Adgrb3 (Adhesion G protein-coupled receptor B3) in Mus musculus

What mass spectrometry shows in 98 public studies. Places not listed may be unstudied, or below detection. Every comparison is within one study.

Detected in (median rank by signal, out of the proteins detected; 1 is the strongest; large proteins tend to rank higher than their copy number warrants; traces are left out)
  cortico-hippocampal neurons; rank 950 of 3800 (1 study)
  cerebrospinal fluid; rank 900 of 2100 (2 studies, 770 to 1000)
  dentate gyrus; rank 1600 of 3800 (2 studies, 510 to 2600)
  frontal cortex; rank 1900 of 5400 (2 studies, 1700 to 2100)
  prefrontal cortex; rank 2000 of 5600 (4 studies, 1500 to 2500)
  olfactory bulb; rank 2000 of 5200 (2 studies, 1900 to 2000)
  cerebral cortex; rank 2200 of 6300 (9 studies, middle half 1500 to 2400)
  striatum; rank 2200 of 6100 (6 studies, 1900 to 3600)
  hippocampus; rank 2000 of 5000 (26 studies, middle half 1600 to 2700)
  cortical neurons; rank 2600 of 6900 (3 studies, 1600 to 4700)
  brain; rank 2400 of 6000 (26 studies, middle half 2000 to 3300)
  thalamus; rank 3100 of 8800 (1 study)
  cerebellum; rank 3700 of 6300 (4 studies, 2700 to 4100)
  cortex; rank 3400 of 5400 (2 studies, 2300 to 4600)
  neural retina; rank 3600 of 5300 (1 study)
  retina; rank 4200 of 7300 (3 studies, 3400 to 4600)
  hypothalamus; rank 4300 of 7100 (3 studies, 3900 to 4400)
  hippocampal neurons; rank 5000 of 8000 (1 study)
  liver; rank 5700 of 11000 (1 study)
  kidney; rank 5900 of 11000 (1 study)
  primary neurons; rank 6000 of 9200 (1 study)

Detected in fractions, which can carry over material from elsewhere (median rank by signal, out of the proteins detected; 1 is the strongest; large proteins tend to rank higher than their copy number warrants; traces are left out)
  hippocampus, synaptic membranes; rank 520 of 2900 (1 study)
  prefrontal cortex, synaptic membranes; rank 550 of 3100 (1 study)
  brain, membranes; rank 700 of 4300 (2 studies, 660 to 740)
  forebrain, integral membranes; rank 520 of 1900 (1 study)
  cerebral cortex, synaptoneurosomes; rank 1200 of 8600 (1 study)
  hippocampus, synaptosomes; rank 1300 of 5000 (1 study)

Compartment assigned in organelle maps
  plasma membrane; cortical neurons

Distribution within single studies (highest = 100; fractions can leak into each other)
  brain 100, liver 31, kidney 26
  brain 100, liver 26, kidney 24
  hippocampus 100, frontal cortex 88, olfactory bulb 71, septum 60, down to cerebellum 38

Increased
  pexidartinib (PLX3397) microglia depletion vs untreated control [cerebrospinal fluid of 3-month-old C57BL/6J mice]: 3.8× (n=9)
  E17 vs E15.5 [polysome fraction from neocortex of CD-1 mice]: 3.6× (n=3)

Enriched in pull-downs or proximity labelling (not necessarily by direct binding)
  light irradiation (100 mA) vs no light [biotin-labeled proteins enriched from mouse cerebellum after in vivo photo-proximity labeling with GRID2 nanobody Nb381-DBF and labeling reagent 1]: 2.3× (n=2)
  light irradiation (50 mA) vs 0 mA [biotin-labeled proteins enriched from mouse cerebellum after in vivo photo-proximity labeling with GRID2 nanobody Nb381-DBF and labeling reagent 2]: 3.3× (n=2)
  light irradiation (100 mA) vs no light [biotin-labeled proteins enriched from mouse cerebellum after in vivo photo-proximity labeling with GRID2 nanobody Nb381-DBF and labeling reagent 3 (Hyd-PEG4-dBt)]: 8× (n=2)
  light irradiation (50 mA) vs no light [biotin-labeled proteins enriched from mouse cerebellum after in vivo photo-proximity labeling with GRID2 nanobody Nb381-DBF and labeling reagent 3 (Hyd-PEG4-dBt)]: 5.6× (n=2)
  PSD95 turboID vs cytosolic turboID [streptavidin pull-downs of biotinylated proteins from mouse cortical neurons]: 6.6× (n=2)
  PSD95 turboID vs no turboID [streptavidin pull-downs of biotinylated proteins from mouse cortical neurons]: 7.8× (n=2)
  PSD95 BioID pull-down vs luciferase BioID control [BioID streptavidin pull-downs from cultured mouse cortical neurons]: 2.5× (n=3)
  PSD95 intrabody-TurboID vs control TurboID, wild-type mice, 1 month [biotinylated proteins captured from hippocampal CA1 pyramidal neurons of mice]: 6× (n=4)
  PSD95 intrabody-TurboID vs control TurboID, AppNL-G-F mice, 1 month [biotinylated proteins captured from hippocampal CA1 pyramidal neurons of mice]: 4.2× (n=4)
  PSD95 intrabody-TurboID vs control TurboID, wild-type mice, 6 months [biotinylated proteins captured from hippocampal CA1 pyramidal neurons of mice]: 6.5× (n=4)
  PSD95 intrabody-TurboID vs control TurboID, AppNL-G-F mice, 6 months [biotinylated proteins captured from hippocampal CA1 pyramidal neurons of mice]: 6.2× (n=4); this study has 3 more such comparisons
  PSD-targeted TurboID vs cytoplasmic TurboID [streptavidin pull-downs from somatosensory cortex of Tlx3-Cre mice (layer 5 IT neurons)]: 7.6× (n=3)
  PSD-targeted TurboID vs no TurboID [streptavidin pull-downs from somatosensory cortex of Sim1-Cre mice (layer 5 PT neurons)]: 8.4× (n=2)
  PSD-targeted TurboID vs cytoplasmic TurboID [streptavidin pull-downs from somatosensory cortex of Sim1-Cre mice (layer 5 PT neurons)]: 4.4× (n=3)

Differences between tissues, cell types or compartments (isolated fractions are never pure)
  cerebellum vs hippocampus, males [Mus musculus synaptic membranes]: 6.7× lower (n=4)
  cerebellum vs frontal cortex [Mus musculus]: 2.3× lower (n=8)
  kidney vs brain [Mus musculus]: 3.9× lower (n=2)
  kidney vs brain [Mus musculus]: 4.3× lower (n=2)
  liver vs brain [Mus musculus]: 3.3× lower (n=2)
  liver vs brain [Mus musculus]: 3.9× lower (n=2)

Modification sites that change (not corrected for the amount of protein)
  T1447 phosphorylation (Q80ZF8): TrkC D240A;D242A knock-in vs wild type [hippocampus of 4-week-old mice]: 1.6× higher (n=4)